Proteome of the human SUP-T1 T-ALL cell line [1-387 of 3100]

SUP-T1 is a human T-cell acute lymphoblastic leukemia cell line grown in suspension in serum-containing medium. A whole-cell urea lysate was digested with trypsin and analysed by single-shot label-free LC-MS/MS.

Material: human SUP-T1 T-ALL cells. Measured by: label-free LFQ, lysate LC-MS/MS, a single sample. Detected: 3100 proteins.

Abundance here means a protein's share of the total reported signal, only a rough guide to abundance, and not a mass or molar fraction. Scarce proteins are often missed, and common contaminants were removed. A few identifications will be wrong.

1. ACTG1 – Actin, cytoplasmic 2  3.9%
2. H4C1 – Histone H4  2.7%
3. GAPDH/GAPDHS – Glyceraldehyde-3-phosphate dehydrogenase  2.2%
4. H2BC5 – Histone H2B type 1-D  2.2%
5. TUBA1B/TUBA4B – Tubulin alpha-1B chain  1.6%
6. EEF1A1/EEF1A1P5 – Elongation factor 1-alpha 1  1.5%
7. ENO1 – Alpha-enolase  1.5%
8. HSP90AA1/HSP90AA5P/HSP90AA2P – Heat shock protein HSP 90-alpha  1.5%
9. PPIA/PPIAL4F/PPIAL4C/… – Peptidyl-prolyl cis-trans isomerase A  1.5%
10. HSPA8/HSPA2 – Heat shock cognate 71 kDa protein  1.3%
11. H2AC14/H2AC12/H2AJ/… – Histone H2A type 1-J  1.2%
12. HSP90AB1/HSP90AB3P – Heat shock protein HSP 90-beta  1.2%
13. TUBB4B – Tubulin beta-4B chain  1.2%
14. LCP1 – Plastin-2  1.1%
15. H1-2 – Histone H1.2  0.92%
16. H3C1/H3-4/H3-5 – Histone H3.1  0.91%
17. EEF2 – Elongation factor 2  0.69%
18. HNRNPA2B1 – Heterogeneous nuclear ribonucleoproteins A2/B1  0.66%
19. HSPD1 – 60 kDa heat shock protein, mitochondrial  0.63%
20. ALDOA/ALDOB – Fructose-bisphosphate aldolase A  0.62%
21. NCL – Nucleolin  0.56%
22. HNRNPK – Heterogeneous nuclear ribonucleoprotein K  0.55%
23. PGK1/PGK2 – Phosphoglycerate kinase 1  0.55%
24. PRDX1 – Peroxiredoxin-1  0.53%
25. TUBB/TUBB8B – Tubulin beta chain  0.51%
26. PKM/PKLR – Pyruvate kinase PKM  0.49%
27. YWHAZ – 14-3-3 protein zeta/delta  0.47%
28. EIF4A1 – Eukaryotic initiation factor 4A-I  0.43%
29. MYH9/ACIN1/MYH7/… – Myosin-9  0.41%
30. TMSB4X – Thymosin beta-4  0.39%
31. NPM1 – Nucleophosmin  0.39%
32. LDHB – L-lactate dehydrogenase B chain  0.38%
33. GSTP1 – Glutathione S-transferase P  0.38%
34. HNRNPU – Heterogeneous nuclear ribonucleoprotein U  0.37%
35. YWHAE – 14-3-3 protein epsilon  0.36%
36. CFL1 – Cofilin-1  0.35%
37. H1-5 – Histone H1.5  0.35%
38. ATP5F1B – ATP synthase F(1) complex subunit beta, mitochondrial  0.34%
39. TPI1 – Triosephosphate isomerase  0.34%
40. CSE1L – Exportin-2  0.33%
41. HNRNPA1/HNRNPA1L2 – Heterogeneous nuclear ribonucleoprotein A1  0.33%
42. LMNB1 – Lamin-B1  0.33%
43. PFN1 – Profilin-1  0.33%
44. MDH2 – Malate dehydrogenase, mitochondrial  0.32%
45. PCNA – Proliferating cell nuclear antigen  0.32%
46. SLC25A5/SLC25A31 – ADP/ATP translocase 2  0.32%
47. ATP5F1A – ATP synthase F(1) complex subunit alpha, mitochondrial  0.32%
48. FLNA – Filamin-A  0.32%
49. HNRNPM – Heterogeneous nuclear ribonucleoprotein M  0.31%
50. HNRNPH1 – Heterogeneous nuclear ribonucleoprotein H  0.3%
51. CCT8 – T-complex protein 1 subunit theta  0.3%
52. HNRNPC – Heterogeneous nuclear ribonucleoproteins C1/C2  0.3%
53. LDHA/LDHAL6A/LDHC – L-lactate dehydrogenase A chain  0.29%
54. FASN – Fatty acid synthase  0.29%
55. RACK1 – Small ribosomal subunit protein RACK1  0.28%
56. PRKDC – DNA-dependent protein kinase catalytic subunit  0.27%
57. CLTC – Clathrin heavy chain 1  0.27%
58. MSN – Moesin  0.26%
59. CCT3 – T-complex protein 1 subunit gamma  0.26%
60. RAN – GTP-binding nuclear protein Ran  0.26%
61. HNRNPD – Heterogeneous nuclear ribonucleoprotein D0  0.26%
62. NME2/NME2P1 – Nucleoside diphosphate kinase B  0.25%
63. CALM3/CALM2/CALM1/… – Calmodulin-3  0.25%
64. HSPA9 – Stress-70 protein, mitochondrial  0.25%
65. HSPA5 – Endoplasmic reticulum chaperone BiP  0.24%
66. SFPQ – Splicing factor, proline- and glutamine-rich  0.24%
67. XRCC6 – X-ray repair cross-complementing protein 6  0.24%
68. H2BC21/H2BC11/H2BC3/… – Histone H2B type 2-E  0.24%
69. UBA1 – Ubiquitin-like modifier-activating enzyme 1  0.23%
70. TKT – Transketolase  0.23%
71. HNRNPL – Heterogeneous nuclear ribonucleoprotein L  0.23%
72. RPL4 – Large ribosomal subunit protein uL4  0.23%
73. HMGB1/HMGB1P1 – High mobility group protein B1  0.22%
74. RPSA – Small ribosomal subunit protein uS2  0.22%
75. RPS3A – Small ribosomal subunit protein eS1  0.21%
76. CCT2 – T-complex protein 1 subunit beta  0.21%
77. PTMA – Prothymosin alpha  0.21%
78. CCT7 – T-complex protein 1 subunit eta  0.2%
79. RPS3 – Small ribosomal subunit protein uS3  0.2%
80. EEF1G – Elongation factor 1-gamma  0.2%
81. VDAC1 – Non-selective voltage-gated ion channel VDAC1  0.2%
82. DHX9 – ATP-dependent RNA helicase A  0.2%
83. TUBB2A – Tubulin beta-2A chain  0.2%
84. ATIC – Bifunctional purine biosynthesis protein ATIC  0.2%
85. MIF – Macrophage migration inhibitory factor  0.19%
86. RPS8 – Small ribosomal subunit protein eS8  0.19%
87. MCM2 – DNA replication licensing factor MCM2  0.19%
88. HSPE1 – 10 kDa heat shock protein, mitochondrial  0.19%
89. XRCC5 – X-ray repair cross-complementing protein 5  0.19%
90. TRIM28 – Transcription intermediary factor 1-beta  0.19%
91. PA2G4 – Proliferation-associated protein 2G4  0.19%
92. PTBP1 – Polypyrimidine tract-binding protein 1  0.19%
93. DDX17 – Probable ATP-dependent RNA helicase DDX17  0.19%
94. ADA – Adenosine deaminase  0.18%
95. PAICS – Bifunctional phosphoribosylaminoimidazole carboxylase/phosphoribosylaminoimidazole succinocarboxamide synthetase  0.18%
96. PSAP – Prosaposin  0.18%
97. TCP1 – T-complex protein 1 subunit alpha  0.18%
98. PABPC1/PABPC3/PABPC1L – Polyadenylate-binding protein 1  0.18%
99. MCM6 – DNA replication licensing factor MCM6  0.18%
100. PCBP2 – Poly(rC)-binding protein 2  0.17%
101. HSP90B1/HSP90B2P – Endoplasmin  0.17%
102. NASP – Nuclear autoantigenic sperm protein  0.17%
103. STMN1 – Stathmin  0.17%
104. MCM3 – DNA replication licensing factor MCM3  0.17%
105. PDIA3 – Protein disulfide-isomerase A3  0.17%
106. RPL6 – Large ribosomal subunit protein eL6  0.16%
107. SPTBN1 – Spectrin beta chain, non-erythrocytic 1  0.16%
108. RPLP0/RPLP0P6 – Large ribosomal subunit protein uL10  0.16%
109. CCT4 – T-complex protein 1 subunit delta  0.16%
110. VCP – Transitional endoplasmic reticulum ATPase  0.16%
111. DDX5 – Probable ATP-dependent RNA helicase DDX5  0.16%
112. HNRNPA3 – Heterogeneous nuclear ribonucleoprotein A3  0.16%
113. GDI2 – Rab GDP dissociation inhibitor beta  0.16%
114. YWHAQ – 14-3-3 protein theta  0.16%
115. NONO – Non-POU domain-containing octamer-binding protein  0.15%
116. ANXA6 – Annexin A6  0.15%
117. HSPA4 – Heat shock 70 kDa protein 4  0.15%
118. EEF1D – Elongation factor 1-delta  0.15%
119. MTHFD1 – C-1-tetrahydrofolate synthase, cytoplasmic  0.15%
120. CCT6A – T-complex protein 1 subunit zeta  0.15%
121. PHGDH – D-3-phosphoglycerate dehydrogenase  0.15%
122. PCBP1/PCBP4 – Poly(rC)-binding protein 1  0.15%
123. IDH2 – Isocitrate dehydrogenase [NADP], mitochondrial  0.15%
124. KHSRP – Far upstream element-binding protein 2  0.15%
125. TLN1 – Talin-1  0.14%
126. MCM7 – DNA replication licensing factor MCM7  0.14%
127. CCT5 – T-complex protein 1 subunit epsilon  0.14%
128. RPS11 – Small ribosomal subunit protein uS17  0.14%
129. RPL7 – Large ribosomal subunit protein uL30  0.14%
130. RPS18 – Small ribosomal subunit protein uS13  0.14%
131. ILF3 – Interleukin enhancer-binding factor 3  0.14%
132. RPL12 – Large ribosomal subunit protein uL11  0.14%
133. MCM5 – DNA replication licensing factor MCM5  0.14%
134. GPI – Glucose-6-phosphate isomerase  0.14%
135. PARP1 – Poly [ADP-ribose] polymerase 1  0.14%
136. TFRC – Transferrin receptor protein 1  0.14%
137. GOT2 – Aspartate aminotransferase, mitochondrial  0.13%
138. YBX1 – Y-box-binding protein 1  0.13%
139. RPL7A – Large ribosomal subunit protein eL8  0.13%
140. RPL18 – Large ribosomal subunit protein eL18  0.13%
141. CORO1A – Coronin-1A  0.13%
142. MCM4/MCM8 – DNA replication licensing factor MCM4  0.13%
143. PGAM1/PGAM2/PGAM4 – Phosphoglycerate mutase 1  0.13%
144. GANAB – Neutral alpha-glucosidase AB  0.13%
145. LRPPRC – Leucine-rich PPR motif-containing protein, mitochondrial  0.13%
146. RPL5 – Large ribosomal subunit protein uL18  0.13%
147. DDX39B – Spliceosome RNA helicase DDX39B  0.13%
148. PARK7 – Parkinson disease protein 7  0.13%
149. RPLP2/RPLP1 – Large ribosomal subunit protein P2  0.13%
150. MDH1 – Malate dehydrogenase, cytoplasmic  0.13%
151. PGD – 6-phosphogluconate dehydrogenase, decarboxylating  0.13%
152. ST13/ST13P4/ST13P5 – Hsc70-interacting protein  0.13%
153. NAP1L1 – Nucleosome assembly protein 1-like 1  0.13%
154. TPM3 – Tropomyosin alpha-3 chain  0.13%
155. PRPF8 – Pre-mRNA-processing-splicing factor 8  0.12%
156. AHCY – Adenosylhomocysteinase  0.12%
157. ANP32A/ANP32D/ANP32CP – Acidic leucine-rich nuclear phosphoprotein 32 family member A  0.12%
158. RPS4X – Small ribosomal subunit protein eS4, X isoform  0.12%
159. SYNCRIP – Heterogeneous nuclear ribonucleoprotein Q  0.12%
160. TUBB8 – Tubulin beta-8 chain  0.12%
161. ACLY – ATP-citrate synthase  0.12%
162. ARHGDIB – Rho GDP-dissociation inhibitor 2  0.12%
163. SHMT2 – Serine hydroxymethyltransferase, mitochondrial  0.12%
164. WDR1 – WD repeat-containing protein 1  0.12%
165. ALYREF – THO complex subunit 4  0.12%
166. SNRNP200 – U5 small nuclear ribonucleoprotein 200 kDa helicase  0.12%
167. RPS2 – Small ribosomal subunit protein uS5  0.12%
168. ACTN4/ACTN3 – Alpha-actinin-4  0.12%
169. PDIA4 – Protein disulfide-isomerase A4  0.12%
170. CANX – Calnexin  0.12%
171. SUPT16H – FACT complex subunit SPT16  0.12%
172. FKBP5 – Peptidyl-prolyl cis-trans isomerase FKBP5  0.11%
173. PPA1 – Inorganic pyrophosphatase  0.11%
174. EPRS1 – Bifunctional glutamate/proline--tRNA ligase  0.11%
175. SPTAN1 – Spectrin alpha chain, non-erythrocytic 1  0.11%
176. SF3B3 – Splicing factor 3B subunit 3  0.11%
177. RPL13 – Large ribosomal subunit protein eL13  0.11%
178. EIF5A/EIF5AL1/EIF5A2 – Eukaryotic translation initiation factor 5A-1  0.11%
179. RPL3/RPL3L – Large ribosomal subunit protein uL3  0.11%
180. DARS1 – Aspartate--tRNA ligase, cytoplasmic  0.11%
181. MATR3 – Matrin-3  0.11%
182. SF3B1 – Splicing factor 3B subunit 1  0.11%
183. SND1 – Staphylococcal nuclease domain-containing protein 1  0.11%
184. RPS9 – Small ribosomal subunit protein uS4  0.1%
185. SRSF1 – Serine/arginine-rich splicing factor 1  0.1%
186. CAPZA1 – F-actin-capping protein subunit alpha-1  0.1%
187. ARHGDIA – Rho GDP-dissociation inhibitor 1  0.1%
188. PPP2R1A – Serine/threonine-protein phosphatase 2A 65 kDa regulatory subunit A alpha isoform  0.1%
189. ELAVL1/ELAVL2/ELAVL4 – ELAV-like protein 1  0.1%
190. HNRNPF – Heterogeneous nuclear ribonucleoprotein F  0.1%
191. KPNB1 – Importin subunit beta-1  0.1%
192. FKBP4 – Peptidyl-prolyl cis-trans isomerase FKBP4  0.097%
193. RANBP1 – Ran-specific GTPase-activating protein  0.097%
194. IPO5 – Importin-5  0.097%
195. DDB1 – DNA damage-binding protein 1  0.096%
196. CALR – Calreticulin  0.096%
197. DYNC1H1 – Cytoplasmic dynein 1 heavy chain 1  0.096%
198. SNRPD2 – Small nuclear ribonucleoprotein Sm D2  0.096%
199. SRSF3 – Serine/arginine-rich splicing factor 3  0.095%
200. TAGLN2/TAGLN3 – Transgelin-2  0.094%
201. TMPO – Lamina-associated polypeptide 2, isoform alpha  0.094%
202. MYL6 – Myosin light polypeptide 6  0.094%
203. STIP1 – Stress-induced-phosphoprotein 1  0.094%
204. PRPF19 – Pre-mRNA-processing factor 19  0.093%
205. DUT – Deoxyuridine 5'-triphosphate nucleotidohydrolase, mitochondrial  0.092%
206. VDAC2 – Non-selective voltage-gated ion channel VDAC2  0.092%
207. RCC2 – Protein RCC2  0.092%
208. PRDX6 – Peroxiredoxin-6  0.091%
209. DHX15 – ATP-dependent RNA helicase DHX15  0.091%
210. RPL10A – Large ribosomal subunit protein uL1  0.091%
211. TPT1/TPT1P8 – Translationally-controlled tumor protein  0.091%
212. CBX3 – Chromobox protein homolog 3  0.089%
213. RPS12 – Small ribosomal subunit protein eS12  0.089%
214. TOP1 – DNA topoisomerase 1  0.089%
215. SSRP1 – FACT complex subunit SSRP1  0.089%
216. YARS1 – Tyrosine--tRNA ligase, cytoplasmic  0.089%
217. RPS6 – Small ribosomal subunit protein eS6  0.087%
218. HNRNPAB – Heterogeneous nuclear ribonucleoprotein A/B  0.087%
219. PPIB – Peptidyl-prolyl cis-trans isomerase B  0.087%
220. RBMX/RBMXL2/RCOR2 – RNA-binding motif protein, X chromosome  0.086%
221. YWHAB – 14-3-3 protein beta/alpha  0.084%
222. RPL11 – Large ribosomal subunit protein uL5  0.084%
223. RPS19 – Small ribosomal subunit protein eS19  0.084%
224. SOD1 – Superoxide dismutase [Cu-Zn]  0.083%
225. CNN3 – Calponin-3  0.083%
226. TOP2A – DNA topoisomerase 2-alpha  0.083%
227. CAP1/CAP2 – Adenylyl cyclase-associated protein 1  0.083%
228. PPP2CA – Serine/threonine-protein phosphatase 2A catalytic subunit alpha isoform  0.083%
229. CAD/CPS1 – Multifunctional protein CAD  0.082%
230. ILF2 – Interleukin enhancer-binding factor 2  0.082%
231. VARS1 – Valine--tRNA ligase  0.082%
232. RPL23 – Large ribosomal subunit protein uL14  0.082%
233. CLIC1 – Chloride intracellular channel protein 1  0.081%
234. CAPZB – F-actin-capping protein subunit beta  0.081%
235. EIF4A3 – Eukaryotic initiation factor 4A-III  0.08%
236. MYH10 – Myosin-10  0.08%
237. SNRPD3 – Small nuclear ribonucleoprotein Sm D3  0.08%
238. MACROH2A1 – Core histone macro-H2A.1  0.078%
239. CACYBP – Calcyclin-binding protein  0.078%
240. GART – Trifunctional purine biosynthetic protein adenosine-3  0.078%
241. HNRNPR – Heterogeneous nuclear ribonucleoprotein R  0.076%
242. RPS16 – Small ribosomal subunit protein uS9  0.076%
243. DDX3X/DDX4 – ATP-dependent RNA helicase DDX3X  0.075%
244. FUBP1 – Far upstream element-binding protein 1  0.075%
245. RPL14 – Large ribosomal subunit protein eL14  0.074%
246. MYL12A/MYL12B/MYL9 – Myosin regulatory light chain 12A  0.074%
247. EIF2S3/EIF2S3B – Eukaryotic translation initiation factor 2 subunit 3  0.074%
248. SNRPF – Small nuclear ribonucleoprotein F  0.074%
249. EFTUD2 – 116 kDa U5 small nuclear ribonucleoprotein component  0.073%
250. SF3B2 – Splicing factor 3B subunit 2  0.073%
251. ACTR3/ACTR3B/ACTR3C – Actin-related protein 3  0.073%
252. PSMA6 – Proteasome subunit alpha type-6  0.073%
253. RPS25 – Small ribosomal subunit protein eS25  0.072%
254. PRMT1/PRMT8 – Protein arginine N-methyltransferase 1  0.072%
255. EIF3A – Eukaryotic translation initiation factor 3 subunit A  0.071%
256. RPS28 – Small ribosomal subunit protein eS28  0.071%
257. NUDC – Nuclear migration protein nudC  0.071%
258. FUS – RNA-binding protein FUS  0.07%
259. RPS13 – Small ribosomal subunit protein uS15  0.07%
260. RPS27A/UBB/UBC – Ubiquitin-ribosomal protein eS31 fusion protein  0.069%
261. CHD4 – Chromodomain-helicase-DNA-binding protein 4  0.069%
262. CAND1/CAND2 – Cullin-associated NEDD8-dissociated protein 1  0.069%
263. EEF1B2 – Elongation factor 1-beta  0.069%
264. PLIN3 – Perilipin-3  0.069%
265. RPL30 – Large ribosomal subunit protein eL30  0.068%
266. IMPDH2 – Inosine-5'-monophosphate dehydrogenase 2  0.067%
267. MAPRE1 – Microtubule-associated protein RP/EB family member 1  0.067%
268. PDCD6IP – Programmed cell death 6-interacting protein  0.067%
269. PRDX2 – Peroxiredoxin-2  0.066%
270. RUVBL1 – RuvB-like 1  0.066%
271. TUFM – Elongation factor Tu, mitochondrial  0.066%
272. HNRNPA0 – Heterogeneous nuclear ribonucleoprotein A0  0.066%
273. RPL10/RPL10L – Large ribosomal subunit protein uL16  0.066%
274. KPNA2 – Importin subunit alpha-1  0.065%
275. DDX21 – Nucleolar RNA helicase 2  0.065%
276. HSPH1 – Heat shock protein 105 kDa  0.065%
277. ACTR2 – Actin-related protein 2  0.064%
278. PEBP1 – Phosphatidylethanolamine-binding protein 1  0.064%
279. ACOT7/ACOT7L – Cytosolic acyl coenzyme A thioester hydrolase  0.064%
280. EIF2S1 – Eukaryotic translation initiation factor 2 subunit 1  0.064%
281. GLUD1/GLUD2 – Glutamate dehydrogenase 1, mitochondrial  0.064%
282. EIF3B – Eukaryotic translation initiation factor 3 subunit B  0.063%
283. GLO1 – Lactoylglutathione lyase  0.063%
284. G6PD – Glucose-6-phosphate 1-dehydrogenase  0.063%
285. RBBP7 – Histone-binding protein RBBP7  0.063%
286. FABP5/FABP5P3 – Fatty acid-binding protein 5  0.062%
287. PHB1 – Prohibitin 1  0.062%
288. FBL – rRNA 2'-O-methyltransferase fibrillarin  0.062%
289. SRSF7 – Serine/arginine-rich splicing factor 7  0.062%
290. TALDO1 – Transaldolase  0.062%
291. RAC1 – Ras-related C3 botulinum toxin substrate 1  0.062%
292. RPL27 – Large ribosomal subunit protein eL27  0.061%
293. RPS14 – Small ribosomal subunit protein uS11  0.061%
294. LUC7L2 – Putative RNA-binding protein Luc7-like 2  0.061%
295. SAFB – Scaffold attachment factor B1  0.061%
296. RUVBL2 – RuvB-like 2  0.061%
297. RAB11B/RAB11A/RAB25 – Ras-related protein Rab-11B  0.06%
298. PRKCSH – Glucosidase 2 subunit beta  0.06%
299. ATP1A1/ATP1A2/ATP1A4/… – Sodium/potassium-transporting ATPase subunit alpha-1  0.06%
300. RPL18A – Large ribosomal subunit protein eL20  0.06%
301. PSMA5 – Proteasome subunit alpha type-5  0.059%
302. EVL – Ena/VASP-like protein  0.059%
303. BUB3 – Mitotic checkpoint protein BUB3  0.059%
304. RPL9 – Large ribosomal subunit protein uL6  0.059%
305. EIF4G1/C7orf57 – Eukaryotic translation initiation factor 4 gamma 1  0.059%
306. CS – Citrate synthase, mitochondrial  0.058%
307. PFKP – ATP-dependent 6-phosphofructokinase, platelet type  0.058%
308. P4HB – Protein disulfide-isomerase  0.058%
309. RPS5 – Small ribosomal subunit protein uS7  0.058%
310. RPS15A – Small ribosomal subunit protein uS8  0.058%
311. PSMD1 – 26S proteasome non-ATPase regulatory subunit 1  0.058%
312. TXN – Thioredoxin  0.058%
313. RPL17 – Large ribosomal subunit protein uL22  0.058%
314. ATP5PO – ATP synthase peripheral stalk subunit OSCP, mitochondrial  0.058%
315. SEPTIN7/SEPTIN14 – Septin-7  0.057%
316. RPL24 – Large ribosomal subunit protein eL24  0.057%
317. RBBP4 – Histone-binding protein RBBP4  0.057%
318. CTPS1 – CTP synthase 1  0.057%
319. IFI16 – Gamma-interferon-inducible protein 16  0.057%
320. LRRC59 – Leucine-rich repeat-containing protein 59  0.057%
321. SRP9 – Signal recognition particle 9 kDa protein  0.057%
322. IMMT – MICOS complex subunit MIC60  0.056%
323. G3BP1 – Ras GTPase-activating protein-binding protein 1  0.056%
324. GMPS – GMP synthase [glutamine-hydrolyzing]  0.056%
325. NACA/NACA4P – Nascent polypeptide-associated complex subunit alpha  0.056%
326. PSMA7/PSMA8 – Proteasome subunit alpha type-7  0.056%
327. AK2 – Adenylate kinase 2, mitochondrial  0.056%
328. UBE2N/UBE2NL – Ubiquitin-conjugating enzyme E2 N  0.055%
329. DPYSL2 – Dihydropyrimidinase-related protein 2  0.055%
330. C1QBP – Complement component 1 Q subcomponent-binding protein, mitochondrial  0.055%
331. RBM14 – RNA-binding protein 14  0.055%
332. SEPTIN2 – Septin-2  0.055%
333. RPL13A/RPL13AP3 – Large ribosomal subunit protein uL13  0.055%
334. TPR – Nucleoprotein TPR  0.055%
335. SRSF6 – Serine/arginine-rich splicing factor 6  0.055%
336. PTPN6 – Tyrosine-protein phosphatase non-receptor type 6  0.054%
337. IARS1 – Isoleucine--tRNA ligase, cytoplasmic  0.054%
338. HYOU1/TEX15 – Hypoxia up-regulated protein 1  0.054%
339. HMGB2 – High mobility group protein B2  0.054%
340. SRSF2 – Serine/arginine-rich splicing factor 2  0.054%
341. ERH – Enhancer of rudimentary homolog  0.053%
342. PAK2 – Serine/threonine-protein kinase PAK 2  0.053%
343. RPL23A – Large ribosomal subunit protein uL23  0.053%
344. PSMD2 – 26S proteasome non-ATPase regulatory subunit 2  0.053%
345. HINT1 – Adenosine 5'-monophosphoramidase HINT1  0.052%
346. SNRPB – Small nuclear ribonucleoprotein-associated proteins B and B'  0.052%
347. RARS1 – Arginine--tRNA ligase, cytoplasmic  0.052%
348. RPA1 – Replication protein A 70 kDa DNA-binding subunit  0.052%
349. TBCA – Tubulin-specific chaperone A  0.051%
350. RPL31 – Large ribosomal subunit protein eL31  0.051%
351. AARS1 – Alanine--tRNA ligase, cytoplasmic  0.051%
352. SMC1A – Structural maintenance of chromosomes protein 1A  0.051%
353. COPA – Coatomer subunit alpha  0.051%
354. ARF1/ARF3 – ADP-ribosylation factor 1  0.051%
355. SERBP1 – SERPINE1 mRNA-binding protein 1  0.051%
356. SF3A1 – Splicing factor 3A subunit 1  0.051%
357. UPF1 – Regulator of nonsense transcripts 1  0.051%
358. LARS1 – Leucine--tRNA ligase, cytoplasmic  0.051%
359. DPP3 – Dipeptidyl peptidase 3  0.05%
360. PRDX3 – Thioredoxin-dependent peroxide reductase, mitochondrial  0.05%
361. GTF2I/GTF2IRD2/GTF2IRD2B – General transcription factor II-I  0.05%
362. RPL21 – Large ribosomal subunit protein eL21  0.049%
363. PSMA4 – Proteasome subunit alpha type-4  0.049%
364. YWHAG – 14-3-3 protein gamma  0.049%
365. SARNP – SAP domain-containing ribonucleoprotein  0.049%
366. U2AF2 – Splicing factor U2AF 65 kDa subunit  0.049%
367. UHRF1 – E3 ubiquitin-protein ligase UHRF1  0.049%
368. GARS1 – Glycine--tRNA ligase  0.049%
369. SLC25A3 – Solute carrier family 25 member 3  0.049%
370. QARS1 – Glutamine--tRNA ligase  0.049%
371. RPN1 – Dolichyl-diphosphooligosaccharide--protein glycosyltransferase subunit 1  0.049%
372. EIF3C – Eukaryotic translation initiation factor 3 subunit C  0.049%
373. SMARCA5 – SWI/SNF-related matrix-associated actin-dependent regulator of chromatin subfamily A member 5  0.049%
374. HAT1 – Histone acetyltransferase type B catalytic subunit  0.048%
375. PSMC2 – 26S proteasome regulatory subunit 7  0.048%
376. RPL8 – Large ribosomal subunit protein uL2  0.048%
377. YWHAH – 14-3-3 protein eta  0.047%
378. PUF60 – Poly(U)-binding-splicing factor PUF60  0.047%
379. PHB2 – Prohibitin-2  0.047%
380. HDAC1 – Histone deacetylase 1  0.047%
381. DNMT1 – DNA (cytosine-5)-methyltransferase 1  0.047%
382. GNB1/GNB3 – Guanine nucleotide-binding protein G(I)/G(S)/G(T) subunit beta-1  0.046%
383. EZR – Ezrin  0.046%
384. KARS1 – Lysine--tRNA ligase  0.046%
385. USP14 – Ubiquitin carboxyl-terminal hydrolase 14  0.046%
386. PTPRC – Receptor-type tyrosine-protein phosphatase C  0.046%
387. RAB7A – Ras-related protein Rab-7a  0.045%

The most abundant proteins are the cytoskeletal, glycolytic, chaperone and histone proteins found in most proliferating cells. The leukocyte-specific actin-bundling protein plastin-2 (LCP1) ranks high. PCNA is also prominent, as expected in rapidly dividing cells.